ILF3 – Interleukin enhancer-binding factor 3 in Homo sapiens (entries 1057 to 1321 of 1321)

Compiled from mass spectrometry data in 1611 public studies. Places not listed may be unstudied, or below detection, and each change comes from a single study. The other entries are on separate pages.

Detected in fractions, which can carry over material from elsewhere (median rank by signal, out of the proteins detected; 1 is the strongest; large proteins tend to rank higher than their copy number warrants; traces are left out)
- COLO 205 cells, extracellular vesicles — rank 380 of 2100 (1 study)
- NLF cells, plasma membrane — rank 550 of 4300 (1 study)
- stomach, ultrafiltrate below 10 kDa — rank 340 of 1700 (1 study)
- adipocytes, culture medium — rank 330 of 1600 (1 study)
- retina, extracellular vesicles — rank 300 of 1300 (1 study)
- JEG-3 cells, extracellular vesicles — rank 340 of 1600 (1 study)
- PANC-1 cells, culture medium — rank 460 of 2800 (1 study)
- neutrophils, cytosol — rank 340 of 1500 (1 study)
- Huh7 cells, culture medium — rank 340 of 1400 (1 study)
- retina, lysis buffer extract — rank 590 of 4400 (1 study)
- blood plasma, depleted of abundant proteins — rank 300 of 1100 (4 studies, 160 to 390)
- BEL-1 cells, cell surface — rank 440 of 2300 (1 study)
- EBV B lymphoblastoid cells, cell surface — rank 480 of 2700 (1 study)
- retinal pigment epithelium, mitochondria-enriched fraction — rank 600 of 4100 (1 study)
- IMR-90 cells, lysosomes — rank 340 of 1300 (1 study)
- Jurkat cells, extracellular vesicles — rank 520 of 3100 (2 studies, 170 to 870)
- REH cells, cell surface — rank 450 of 2300 (1 study)
- HEK293 cells, polysome fractions 9-10 — rank 500 of 2900 (1 study)
- angular gyrus, sarkosyl-insoluble fraction — rank 820 of 7500 (1 study)
- MDA-MB-231 cells, cytosol — rank 610 of 4200 (1 study)
- THP-1 macrophages, culture medium — rank 330 of 1200 (3 studies, 290 to 340)
- circulating angiogenic cells, culture medium — rank 320 of 1100 (1 study)
- AMO-1 cells, cell surface — rank 490 of 2600 (3 studies, 240 to 610)
- PLB-985 cells, extracellular vesicles — rank 380 of 1500 (1 study)
- OMM2.5 cells, extracellular vesicles — rank 390 of 1600 (1 study)
- keratinocytes, culture medium — rank 400 of 1600 (1 study)
- brain microvascular endothelial cells, culture medium — rank 400 of 1700 (1 study)
- myoblasts, membranes — rank 540 of 3000 (1 study)
- pancreatic cancer cell lines, culture medium — rank 420 of 1800 (1 study)
- retina, RIPA buffer extract — rank 680 of 4600 (1 study)
- HEK293T cells, culture medium — rank 400 of 1600 (1 study)
- HCT116 cells, mitochondria — rank 540 of 2700 (1 study)
- angular gyrus, Sarkosyl-soluble fraction — rank 660 of 4000 (1 study)
- ARH-77 cells, cell surface — rank 520 of 2500 (1 study)
- fibroblasts, cytosol — rank 830 of 6100 (1 study)
- iPSC-derived astrocytes, extracellular vesicles (Homo sapiens with JC polyomavirus) — rank 640 of 3600 (1 study)
- BEAS-2B cells, cytoplasm — rank 670 of 3800 (1 study)
- Jurkat cells, SMA-resistant membranes — rank 420 of 1500 (1 study)
- fibroblasts, mitochondria — rank 520 of 2300 (1 study)
- MDA-MB-231 cells, extracellular vesicles — rank 470 of 1800 (1 study)
- A549 cells, early endosomes (Homo sapiens with Influenza A virus) — rank 960 of 7400 (1 study)
- LAPC-4 cells, extracellular vesicles — rank 840 of 5600 (1 study)
- Huh7 cells, cytoplasm — rank 860 of 5700 (1 study)
- PLB-985 cells, extracellular vesicles (Homo sapiens with Aspergillus fumigatus) — rank 440 of 1500 (1 study)
- L363 cells, cell surface — rank 630 of 3000 (1 study)
- SK-N-AS cells, plasma membrane — rank 780 of 4400 (1 study)
- SiHa cells, cytoplasm — rank 550 of 2200 (1 study)
- MM.1S cells, cell surface — rank 650 of 2900 (1 study)
- umbilical vein endothelial cells, mitochondria (Homo sapiens with Acinetobacter baumannii) — rank 610 of 2600 (1 study)
- THP-1 cells, culture medium — rank 530 of 2000 (1 study)
- BV-173 cells, cell surface — rank 600 of 2500 (1 study)
- pancreatic cancer cell lines, cell surface — rank 720 of 3600 (1 study)
- SUP-B15 cells, cell surface — rank 590 of 2300 (1 study)
- U2OS cells, mitochondria-enriched membranes — rank 760 of 3900 (1 study)
- fibroblasts, culture medium — rank 510 of 1700 (1 study)
- RPMI 8226 cells, cell surface — rank 670 of 2900 (2 studies, 630 to 710)
- BxPC-3 cells, culture medium — rank 630 of 2600 (1 study)
- HEK293 cells, mitochondria — rank 730 of 3400 (5 studies, 560 to 820)
- white matter, extracellular vesicles — rank 750 of 3500 (1 study)
- SEM cells, cell surface — rank 620 of 2400 (1 study)
- liver, low-speed pellet — rank 770 of 3600 (1 study)
- KOPN-8 cells, cell surface — rank 610 of 2100 (1 study)
- MRC-5 cells, membranes — rank 720 of 2800 (1 study)
- hippocampus, RIPA buffer extract — rank 910 of 4200 (1 study)
- A549 cells, late endosomes (Homo sapiens with Influenza A virus) — rank 1200 of 7200 (1 study)
- TOM-1 cells, cell surface — rank 690 of 2300 (1 study)
- SK-N-BE(2)-C cells, plasma membrane — rank 1000 of 4900 (1 study)
- hippocampus, lysis buffer extract — rank 990 of 4300 (1 study)
- NBL-S cells, plasma membrane — rank 1100 of 4800 (1 study)
- IMR-5 cells, plasma membrane — rank 1000 of 4500 (1 study)
- IMR-90 cells, soluble fraction — rank 1300 of 7100 (1 study)
- metastatic melanoma tissue, extracellular vesicles — rank 1300 of 6000 (1 study)
- liver, microsomes — rank 1100 of 3800 (1 study)
- 16HBE14o- cells, microvesicles — rank 1100 of 3800 (1 study)
- cerebral cortex, synaptoneurosomes — rank 1400 of 5400 (1 study)
- foreskin fibroblasts, cytoplasm — rank 1400 of 5900 (1 study)
- neuroblastoma xenograft, plasma membrane — rank 1200 of 4300 (1 study)
- spinal cord, synaptoneurosomes — rank 1500 of 5500 (1 study)
- NB-EBC1 cells, plasma membrane — rank 1500 of 5000 (1 study)

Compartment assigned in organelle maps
- nucleus — U2OS cells, NCI-H1568 cells, NCI-H727 cells, liver, HEK293 cells, SGBS adipocytes, SGBS preadipocytes, THP-1 cells, HCT116 cells, CFBE41o- cells

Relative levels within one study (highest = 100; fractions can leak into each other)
- induced pluripotent stem cells 100, RKO cells 97, HT-29 cells 53
- RS4;11 cells cell surface 100, REH cells cell surface 87, EBV B lymphoblastoid cells cell surface 75, BEL-1 cells cell surface 67, down to TOM-1 cells cell surface 38
- NB4 cells 100, UT-7 cells 98, HEL92.1.7 cells 88, KG-1a cells 77, down to HL-60 cells 34
- A375 cells 100, RPMI-7951 cells 86, G-361 cells 60, SH-4 cells 60, down to SK-MEL-3 cells 45
- MIA PaCa-2 cells 100, PL45 cells 77, AsPC-1 cells 60, Hs 766T cells 46
- PNT2 cells membranes 100, SK-BR-3 cells membranes 82, Caco-2 cells membranes 8
- Panc 10.05 cells 100, AsPC-1 cells 64, MIA PaCa-2 cells 62, PANC-1 cells 60, down to SW1990 cells 44
- NCI-H23 cells culture medium 100, NCI-H1975 cells culture medium 51, NCI-H1437 cells culture medium 50
- IGROV1 cells 100, OVSAHO cells 98, A2780 cells 81, ES-2 cells 73, down to JHOC-5 cells 49
- fractions of neural stem cells: nucleus 100, cytosol 31, whole 28
- MOLM-16 cells 100, K562 cells 55, NOMO-1 cells 48
- fractions of HEK293T cells: microsomes 100, whole 45, REEP5-positive ER membrane vesicles 23
- fractions of HEK293T cells: microsomes 100, whole 52, SEC61b-positive ER membrane vesicles 49
- fractions of MDA-MB-231 cells: large extracellular vesicles 100, blebbisomes 95, small extracellular vesicles 78, motile vesicles 36

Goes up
- HIV-1 and SARS-CoV-2 co-infection vs mock [primary human brain astrocytes cultured from healthy cortical tissue]: 1.4x (n=3)
- day 25 vs day 0 of differentiation [human cerebral organoids derived from stem cells]: 1.6x (n=4)
- 3D bioreactor vs 2D plate culture, exomeres [conditioned medium of human DiFi colorectal cancer cells]: 2.5x (n=3)
- eosinophilic esophagitis vs healthy control [esophageal epithelial biopsies from adults]: 1.6x (n=10)
- cerebral amyloid angiopathy vs non-demented controls (Braak 0-3) [frontal cortex tissue homogenates from human donors]: 2x (n=5)
- CSC-enriched spheroids in serum-free 3D culture vs adherent parental cells in serum-containing medium [human HCT116 colorectal cancer cells]: 1.7x (n=3)
- MRPS31 knockout vs wild type [human HEK293 cells]: 1.5x (n=4)
- TSPAN3 overexpression vs CD63 overexpression [extracellular vesicles from human HEK-293T cells]: 1.5x (n=3)
- HNF4A DNA-binding domain deletion vs wild type, at day 9 [hepatic progenitor cells (day 9 of differentiation) derived from human embryonic stem cells]: 1.5x (n=4)
- 50 µM mitragynine (24 h) vs DMSO vehicle [human HT-29 colorectal adenocarcinoma cells]: 1.6x (n=5)
- poliovirus (4 h) vs mock [polysomes isolated from human Huh7 cells]: 1.9x (n=3)
- iPSC 201B7 vs parental dermal fibroblasts [human induced pluripotent stem cells 201B7 vs human dermal fibroblasts HDF1388 in culture]: 2.4x (n=3)
- aneurysm tissue without thrombus vs control aorta [infrarenal abdominal aorta tissue from human adults]: 1.6x (n=5)
- JC polyomavirus infection (day 14) vs mock infection [small extracellular vesicles from the supernatant of human iPSC-derived astrocytes]: 4.5x (n=4)
- JC polyomavirus infection (day 21) vs mock infection [small extracellular vesicles from the supernatant of human iPSC-derived astrocytes]: 13x (n=4)
- JC polyomavirus infection (day 28) vs mock infection [small extracellular vesicles from the supernatant of human iPSC-derived astrocytes]: 28x (n=4)
- day 7 of differentiation vs day 0 iPSCs [human Ff-I01 iPSCs differentiated into hepatocyte-like cells in 2D culture]: 1.4x (n=3)
- hepatocellular carcinoma tumor vs adjacent non-tumor tissue [liver tissue from patients with hepatocellular carcinoma]: 1.6x (n=124)
- lymphocyte-rich hepatocellular carcinoma vs adjacent normal tissue [formalin-fixed paraffin-embedded liver tissue from patients with hepatocellular carcinoma]: 1.8x (n=13)
- severe alcohol-related hepatitis vs healthy liver [RIPA-soluble protein fraction of human liver tissue]: 1.6x (n=11)
- alcohol-related cirrhosis vs healthy liver [RIPA-soluble protein fraction of human liver tissue]: 1.5x (n=11)
- co-culture with neural progenitor cells vs spheroids alone [human MCF-7 breast cancer cells FACS-sorted from 3D spheroids]: 1.4x (n=4)
- 100 nM crenolanib vs DMSO control [extracellular vesicles secreted by human MOLM-14 acute myeloid leukemia cells]: 1.6x (n=3)
- 10 nM crenolanib plus 50 nM HPI-1 vs DMSO control [extracellular vesicles secreted by human MOLM-14 acute myeloid leukemia cells]: 1.4x (n=3)
- acinar cell carcinoma vs normal [formalin-fixed paraffin-embedded pancreas tissue from people]: 1.6x (n=9)
- pancreatoblastoma vs normal [formalin-fixed paraffin-embedded pancreas tissue from people]: 1.9x (n=9)
- crenolanib vs PDGFB [conditioned medium of human pancreatic stellate cells]: 1.7x (n=3)
- 5 uM brequinar (24 h) vs DMSO [human PaTu-8988T pancreatic cancer cells]: 1.3x (n=3)
- synovial sarcoma vs undifferentiated pleomorphic sarcoma [formalin-fixed paraffin-embedded soft tissue sarcoma tumours from patients]: 2.9x (n=8)
- TNF plus Smac mimetic plus IDN-6556 (3 h) vs untreated [culture supernatant of human U937 cells]: 1.7x (n=4)
- TNF plus Smac mimetic plus IDN-6556 (7 h) vs untreated [culture supernatant of human U937 cells]: 2x (n=4)

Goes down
- about 31-33 weeks vs about 20 weeks of gestation [albumin-depleted amniotic fluid from pregnant women]: 1.4x (n=7)
- about 31-33 weeks vs about 26 weeks of gestation [albumin-depleted amniotic fluid from pregnant women]: 1.5x (n=7)
- term vs second trimester gestation [extracellular vesicles isolated from human amniotic fluid]: 3.2x (n=6)
- severe calcific aortic stenosis vs non-stenotic controls [aortic valve tissue from human patients]: 2.2x (n=9)
- EBV infection (14 days) vs uninfected [primary B cells isolated from human peripheral blood and cultured]: 1.3x (n=3)
- TWS119 (7 µmol/L) vs DMSO [chronically stimulated human primary CD8+ T cells expanded in culture]: 1.7x (n=3)
- neurons vs neural progenitor cells [cortical neurons differentiated from human induced pluripotent stem cells vs neural progenitor cells differentiated from human induced pluripotent stem cells]: 1.7x (n=6)
- cortical organoids (BrainPhys medium) vs undifferentiated iPSCs [10-week cortical organoids differentiated from human induced pluripotent stem cells vs human induced pluripotent stem cells (UCLiOO017-A-1 line)]: 3.3x (n=3)
- conversion into adipocyte-like cells vs non-converted fibroblasts [normal human dermal fibroblasts cultured in vitro]: 1.7x (n=6)
- cysteine-free medium vs complete medium (24 h) [human HEK293T cells]: 1.8x (n=4)
- LYSET knockout vs wild type [lysosomes purified from human HEK293T cells]: 1.7x (n=3)
- 14 days on 3D PDMS scaffolds vs day 0 [CD34-positive hematopoietic stem cells from mobilized peripheral blood of healthy donors, expanded in vitro]: 1.7x (n=4)
- ionizing radiation-induced senescence vs proliferating cells [human hTERT RPE-1 retinal pigment epithelial cells]: 1.8x (n=4)
- day 40 neurons vs undifferentiated iPSCs [human iPSC-derived NGN2-induced glial-free excitatory neurons (igNeurons) differentiated from iPSCs]: 3.6x (n=3)
- day 14 of neuronal induction vs undifferentiated iPSCs [human iPSC-derived cells carrying doxycycline-inducible NGN2, cultured feeder-free]: 2x (n=3)
- day 60 vs day 5 of maturation, wild type [human iPSC-derived cardiomyocytes]: 2.7x (n=3)
- day 60 vs day 5 of maturation, cTnC D65A mutant [human iPSC-derived cardiomyocytes]: 2.6x (n=3)
- iPSC-derived endothelial cells (day 21) vs undifferentiated iPSCs [human iPSC-derived endothelial cells vs human induced pluripotent stem cells]: 2.1x (n=3)
- day 14 of neuronal differentiation vs undifferentiated iPSCs [human KOLF2.1J iPSCs differentiated into neurons in culture]: 1.8x (n=5)
- day 21 of neuronal differentiation vs undifferentiated iPSCs [human KOLF2.1J iPSCs differentiated into neurons in culture]: 1.9x (n=5)
- day 28 of neuronal differentiation vs undifferentiated iPSCs [human KOLF2.1J iPSCs differentiated into neurons in culture]: 2.1x (n=5)
- day 17 of differentiation vs day 0 iPSCs [human Ff-I01 iPSCs differentiated into hepatocyte-like cells in 2D culture]: 1.5x (n=2)
- day 21 of differentiation vs day 0 iPSCs [human Ff-I01 iPSCs differentiated into hepatocyte-like cells in 2D culture]: 2x (n=3)
- MYLIP knockdown vs non-targeting control [lysosomes isolated by Lyso-IP from human K562 CRISPRi cells (total lysosomal extract)]: 1.5x (n=3)
- ATP6V1E1 knockdown vs non-targeting control [lysosomes isolated by Lyso-IP from human K562 CRISPRi cells (total lysosomal extract)]: 2.4x (n=3)
- CL1-5 cell line vs CL1-0 cell line [membrane proteins from human lung adenocarcinoma cell lines]: 3.1x (n=3)
- palbociclib (7 days) vs DMSO, in serum-containing medium [human MDA-MB-231 breast cancer cells]: 1.6x (n=2)
- palbociclib (7 days) vs DMSO, serum-free medium for the last 24 h [human MDA-MB-231 breast cancer cells]: 1.4x (n=3)
- formalin-fixed paraffin-embedded vs fresh frozen preservation [WHO grade I meningioma tumour tissue from patients]: 2.5x (n=8)
- day 8 vs day 0 of neuronal induction, 2D culture [human ReNcell neural stem cells differentiated into neurons]: 1.4x (n=2)
- day 18 vs day 0 of neuronal induction, 2D culture [human ReNcell neural stem cells differentiated into neurons]: 1.8x (n=2)
- day 8 vs day 0 of neuronal induction, 3D culture [human ReNcell neural stem cells differentiated into neurons]: 1.8x (n=2)
- day 18 vs day 0 of neuronal induction, 3D culture [human ReNcell neural stem cells differentiated into neurons]: 2.9x (n=2)
- 6 h recovery vs no recovery after 1.75 mM formaldehyde, wild type [DNA-cross-linked proteins purified (PxP) from human RPE1 cells]: 5.3x (n=3)
- 6 h recovery vs no recovery after 1.75 mM formaldehyde, CSB knockout [DNA-cross-linked proteins purified (PxP) from human RPE1 cells]: 4.4x (n=3)
- periprosthetic joint infection vs non-infectious arthroplasty failure [sonicate fluid from arthroplasty components removed at revision surgery from people]: 2.3x (n=24)
- DON vs untreated [human U937 promonocytic cells]: 1.3x (n=3)
- DON plus prostratin vs untreated [human U937 promonocytic cells]: 1.3x (n=3)
- aging vs control [human WI-38 fibroblast cells]: 1.6x

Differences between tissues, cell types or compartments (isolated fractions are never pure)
- embryonal carcinoma cells vs foreskin fibroblasts [Homo sapiens]: 1.8x higher (n=3)
- primary adipocytes vs stromal vascular fraction [Homo sapiens]: 1.8x lower (n=7)
- density fraction 4 (endo-lysosomal-enriched EVs) vs fraction 1 (plasma membrane-enriched EVs) [extracellular vesicles isolated by density gradient from postmortem brain tissue of individuals with Alzheimer's disease]: 1.8x lower (n=8)
- density fraction 8 vs fraction 1 [extracellular vesicles isolated by density gradient from postmortem brain tissue of individuals with Alzheimer's disease]: 2.9x lower (n=5)
- immune-enriched vs tumor-enriched cellular neighborhood [archival FFPE triple-negative breast cancer tissue, laser-microdissected cellular neighborhoods]: 1.7x lower (n=4)
- P1 subpopulation vs unfractionated bulk sEVs [Homo sapiens cardiac progenitor cells extracellular vesicles]: 2.6x lower (n=4)
- nucleus vs cytosol, resting cells [Homo sapiens CD4+ T cells]: 4.5x higher (n=3)
- isolated cerebral vessels vs bulk cortical tissue [cortical brain tissue of healthy adult humans]: 2.7x higher (n=4)
- nucleus vs cytoplasm in mock-infected cells [Homo sapiens cultured cells]: 28x higher (n=4)
- exomeres vs extracellular vesicle pellet, 2D culture [conditioned medium of human DiFi colorectal cancer cells]: 11x higher (n=3)
- supermeres vs extracellular vesicle pellet, 2D culture [conditioned medium of human DiFi colorectal cancer cells]: 19x higher (n=3)
- exomeres vs extracellular vesicle pellet, 3D culture [conditioned medium of human DiFi colorectal cancer cells]: 2.7x higher (n=3)
- embryonic stem cells vs foreskin fibroblasts [Homo sapiens]: 1.9x higher (n=3)
- epithelium overlying fibroblastic foci vs IPF alveoli [laser-capture microdissected formalin-fixed lung tissue from humans]: 2.5x higher (n=11)
- fibroblastic foci vs IPF alveoli [laser-capture microdissected formalin-fixed lung tissue from humans]: 1.7x higher (n=12)
- foreskin fibroblasts vs H9 embryonic stem cells [Homo sapiens]: 1.3x lower (n=3)
- nuclear vs cytoplasmic fraction, mock-infected [Homo sapiens foreskin fibroblasts]: 57x higher (n=3)
- plasma membrane vs crude membrane in HBMEC/ciB cells [Homo sapiens HBMEC/ciB cells]: 1.6x lower (n=3)
- plasma membrane vs crude membrane in hCMEC/D3 cells [Homo sapiens hCMEC/D3 cells]: 1.7x lower (n=3)
- nuclear fraction vs cytoplasmic fraction [Homo sapiens HEK293F cells]: 14x higher (n=4)
- microsomes vs cell lysate [human HEK293T cells expressing cleavable epitope-tagged REEP5]: 2.1x higher (n=3)
- microsomes vs cell lysate [human HEK293T cells expressing cleavable epitope-tagged SEC61b]: 1.9x higher (n=3)
- hepatic stellate cells vs hepatocytes [Homo sapiens]: 1.8x higher (n=3)
- HT-29 cells vs iPSCs [Homo sapiens]: 1.9x lower (n=3)
- HUVECs vs iPSCs [Homo sapiens]: 2.4x lower (n=3)
- neurites vs somata, wild-type ZNF804A [Homo sapiens iPSC-derived cortical neurons]: 2.1x lower (n=5)
- liver sinusoidal endothelial cells vs hepatocytes [Homo sapiens]: 1.6x higher (n=3)
- blood vessels vs alveoli [laser-microdissected formalin-fixed paraffin-embedded lung sections from people with idiopathic pulmonary fibrosis]: 1.8x lower (n=3)
- MoVes vs small EVs [extracellular vesicles from human MDA-MB-231 breast cancer cells]: 2.1x lower (n=3)
- monocytes vs CD8+ T cells [Homo sapiens]: 1.6x lower (n=4)
- extracellular vesicle fraction vs soluble factor fraction [serum-free conditioned medium of human MRC5 lung fibroblasts]: 7.5x lower (n=5)
- nucleus vs whole cell input [human neural stem cells]: 3.5x higher (n=4)
- nucleus vs cytosol [human neural stem cells]: 3.2x higher (n=4)
- stroma vs tumor epithelium [Homo sapiens]: 1.5x lower (n=15)
- tumor cell compartment vs stroma compartment, primary tumor [Homo sapiens]: 4.8x higher (n=12)
- spinal cord vs cerebral cortex [formalin-fixed paraffin-embedded mid-gestation human fetal brain tissue (14-16 gestational weeks)]: 1.6x lower (n=6)
- small membrane-bound remnants vs cell lysate [human SW480 colorectal cancer cells]: 5.1x lower (n=3)
- small membrane-bound remnants vs cell lysate [human SW620 colorectal cancer cells]: 6.6x lower (n=3)
- extracellular vesicles vs whole cell lysate [Homo sapiens trophectoderm stem cells]: 39x lower (n=6)
- whole adipose tissue vs stromal vascular fraction [Homo sapiens]: 1.7x lower (n=7)

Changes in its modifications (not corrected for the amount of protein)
- K297 acetylation (Q12906): HDAC3 knockout with catalytically inactive HDAC3 vs wild type [human HAP1 cells]: 1.6x higher (n=3)
- S190 phosphorylation (Q12906): 10% serum (10 min) vs untreated [human DLD-1 cells]: 1.7x lower (n=4)
- S190 phosphorylation (Q12906): vvDD-IL2 vaccinia virus infection vs mock [human PANC-1 pancreatic carcinoma cells]: 1.8x higher (n=4)
- S190 phosphorylation (Q12906): okadaic acid vs untreated [human retinal pigment epithelial cells]: 1.4x higher (n=3)
- S382 phosphorylation (Q12906): mavacamten vs DMSO control [human cardiac organoids derived from pluripotent stem cells in culture]: 21x higher (n=4)
- S382 phosphorylation (Q12906): nifedipine vs DMSO control [human cardiac organoids derived from pluripotent stem cells in culture]: 19x higher (n=4)
- S382 phosphorylation (Q12906): activation for 15 min vs unstimulated [human Jurkat T cells]: 3.5x higher (n=3)
- S382 phosphorylation (Q12906): activation for 6 h vs unstimulated [human Jurkat T cells]: 5x higher (n=3)
- S382 phosphorylation (Q12906): activation for 18 h vs unstimulated [human Jurkat T cells]: 3.9x higher (n=3)
- S382 phosphorylation (Q12906): 10% serum (10 min) vs untreated [human ML-1 cells]: 8.2x lower (n=4)
- S382 phosphorylation (Q12906): okadaic acid vs untreated [human retinal pigment epithelial cells]: 1.4x lower (n=3)
- S382 phosphorylation (Q12906): DYRK1B-SFB overexpression (doxycycline, 36 h) vs DYRK1B control line [human RPE1 epithelial cells]: 2.5x lower (n=2)
- S382 phosphorylation (Q12906): 2 µM rosiglitazone vs solvent control [differentiated human SGBS adipocytes at day 12]: 2.9x higher (n=4)
- S382 phosphorylation (Q12906): differentiated adipocytes (solvent) vs preadipocytes [differentiated human SGBS adipocytes at day 12 vs human SGBS preadipocytes]: 6.6x lower (n=4)
- S382 phosphorylation (Q12906): 4 days vs 0 min of differentiation [human pluripotent stem cells differentiating into cerebral organoids]: 1.9x lower (n=4)
- S382 phosphorylation (Q12906): MRTX1257 (24 h) vs DMSO [human SW837 colorectal cancer cells]: 1.3x lower (n=4)
- S382 phosphorylation (Q12906): MRTX1257 (72 h) vs DMSO [human SW837 colorectal cancer cells]: 1.5x lower (n=4)
- S384 phosphorylation (Q12906): DYRK1B-SFB overexpression (doxycycline, 36 h) vs DYRK1B control line [human RPE1 epithelial cells]: 2.1x lower (n=2)
- S384 phosphorylation (Q12906): 4 days vs 0 min of differentiation [human pluripotent stem cells differentiating into cerebral organoids]: 2x lower (n=4)
- S384 phosphorylation (Q12906): 8 days vs 0 min of differentiation [human pluripotent stem cells differentiating into cerebral organoids]: 2.5x lower (n=4)
- S384 phosphorylation (Q12906): MRTX1257 (72 h) vs DMSO [human SW837 colorectal cancer cells]: 1.5x lower (n=4)
- S476 phosphorylation (Q12906): CT45 siRNA vs control siRNA, carboplatin [human 59M ovarian cancer cells]: quantified only in siCtrl carboplatin (n=4)
- S476 phosphorylation (Q12906): 4 days vs 0 min of differentiation [human pluripotent stem cells differentiating into cerebral organoids]: 1.4x higher (n=4)
- S477 phosphorylation (Q12906): monkeypox virus infection (12 h) vs mock [human foreskin fibroblast HFF-1 cells]: 2.8x lower (n=5)
- S477 phosphorylation (Q12906): MRTX1257 (24 h) vs DMSO [human MIA PaCa-2 pancreatic cancer cells]: 2.5x higher (n=4)
- S477 phosphorylation (Q12906): cisplatin for 24 h vs untreated, V5 control cells [human OVCAR5 ovarian cancer cells]: 2.6x higher (n=4)
- S477 phosphorylation (Q12906): cisplatin for 24 h vs untreated, V5-CT45 cells [human OVCAR5 ovarian cancer cells]: 3.4x higher (n=4)
- S482 phosphorylation (Q12906): lipid-tethered Siglec-9 glycopolypeptide vs vehicle, both with LPS for 5 min [CMAS knockout THP-1 macrophages stimulated with LPS]: 1.3x higher (n=3)
- S62 phosphorylation (Q12906): 2 µM rosiglitazone vs solvent control [differentiated human SGBS adipocytes at day 12]: quantified only in solvent (n=4)
- S762 phosphorylation (Q12906): hypoxia and glucose deprivation vs normoxia and glucose-replete [human 5637 bladder cancer cells]: quantified only in 5637 normoxia (n=3)
- S762 phosphorylation (Q12906): MRTX1257 (24 h) vs DMSO [human MIA PaCa-2 pancreatic cancer cells]: 2.1x lower (n=4)
- S762 phosphorylation (Q12906): LB-100 (4 µM, 12 h) vs untreated [human SW-480 colorectal adenocarcinoma cells]: quantified only in LB-100 (n=4)
- S762 phosphorylation (Q12906): 10 µM ALGERNON (72 h) vs untreated [human U251 glioblastoma cells]: 1.8x higher (n=4)
- S810 phosphorylation (Q12906): vvDD-IL2 vaccinia virus infection vs mock [human PANC-1 pancreatic carcinoma cells]: 4.7x higher (n=4)
- S812 phosphorylation (Q12906): orthochromatic stage vs polychromatophilic stage [FACS-sorted erythroid cells from in vitro differentiation of human CD34+ hematopoietic stem and progenitor cells]: 2.3x lower (n=4)
- S812 phosphorylation (Q12906): MRTX1257 (72 h) vs DMSO [human NCI-H358 lung cancer cells]: 1.4x lower (n=4)
- S812 phosphorylation (Q12906): MRTX1257 (24 h) vs DMSO [human MIA PaCa-2 pancreatic cancer cells]: 1.6x lower (n=4)
- S812 phosphorylation (Q12906): 10 µM ALGERNON (72 h) vs untreated [human U251 glioblastoma cells]: 1.9x higher (n=4)
- S816 phosphorylation (Q12906): 10% serum (10 min) vs untreated [human DLD-1 cells]: 4.6x lower (n=4)
- S832 phosphorylation (Q12906): vvDD-IL2 vaccinia virus infection vs mock [human PANC-1 pancreatic carcinoma cells]: 2.2x higher (n=4)
- S840 phosphorylation (Q12906): 10% serum (10 min) vs untreated [human ML-1 cells]: 5x lower (n=4)
- S888 phosphorylation (Q12906): DYRK1A(WT)-SFB overexpression vs parental [human RPE-1 retinal pigment epithelial cells]: 1.7x lower (n=4)
- T368 phosphorylation (Q12906): 30 min anti-IgM stimulation vs unstimulated, both with DMSO solvent [human BL-2 Burkitt lymphoma cells]: 1.3x lower (n=2)
- T368 phosphorylation (Q12906): vvDD-IL2 vaccinia virus infection vs mock [human PANC-1 pancreatic carcinoma cells]: 1.6x lower (n=4)
- T469 phosphorylation (Q12906): cisplatin for 24 h vs untreated, V5-CT45 cells [human OVCAR5 ovarian cancer cells]: 2.5x higher (n=4)
- T486 phosphorylation (Q12906): 8 days vs 0 min of differentiation [human pluripotent stem cells differentiating into cerebral organoids]: 1.4x higher (n=4)
- T504 phosphorylation (Q12906): 10% serum (10 min) vs untreated [human cardiac myocytes (HCM) in culture]: 440x higher (n=4)
- T504 phosphorylation (Q12906): 10% serum (10 min) vs untreated [human DLD-1 cells]: 1.5x higher (n=4)
- T504 phosphorylation (Q12906): Salmonella infection (30 min) vs uninfected [human HCT116 cells]: 4.6x higher (n=3)
- T504 phosphorylation (Q12906): Salmonella infection for 2 h vs 30 min [human HCT116 cells]: 3.3x lower (n=3)
- T592 phosphorylation (Q12906): MRTX1257 (24 h) vs DMSO [human MIA PaCa-2 pancreatic cancer cells]: 1.8x lower (n=4)
- T592 phosphorylation (Q12906): vvDD-IL2 vaccinia virus infection vs mock [human PANC-1 pancreatic carcinoma cells]: 1.6x lower (n=4)
- T592 phosphorylation (Q12906): copanlisib plus subasumstat (24 h) vs vehicle control (24 h) [human pancreatic ductal adenocarcinoma cells]: 1.7x lower (n=3)
- T592 phosphorylation (Q12906): USP7 inhibitor (2 h) vs untreated [human retinal pigment epithelial cells]: 2.5x higher (n=3)
- T592 phosphorylation (Q12906): USP7 inhibitor (4 h) vs untreated [human retinal pigment epithelial cells]: 3.4x higher (n=2)
- T592 phosphorylation (Q12906): okadaic acid vs untreated [human retinal pigment epithelial cells]: 1.6x higher (n=3)
- T592 phosphorylation (Q12906): DYRK1A(WT)-SFB overexpression vs parental [human RPE-1 retinal pigment epithelial cells]: 2x lower (n=4)
- T592 phosphorylation (Q12906): kinase-dead DYRK1A(K188R)-SFB vs wild-type DYRK1A-SFB overexpression [human RPE-1 retinal pigment epithelial cells]: 1.9x higher (n=4)
- T592 phosphorylation (Q12906): LB-100 (4 µM, 12 h) vs untreated [human SW-480 colorectal adenocarcinoma cells]: 2.8x higher (n=4)
- T592 phosphorylation (Q12906): MRTX1257 (72 h) vs DMSO [human SW837 colorectal cancer cells]: 1.9x lower (n=4)
- T592 phosphorylation (Q12906): lipid-tethered Siglec-9 glycopolypeptide vs vehicle, both with LPS for 5 min [CMAS knockout THP-1 macrophages stimulated with LPS]: 2.1x higher (n=3)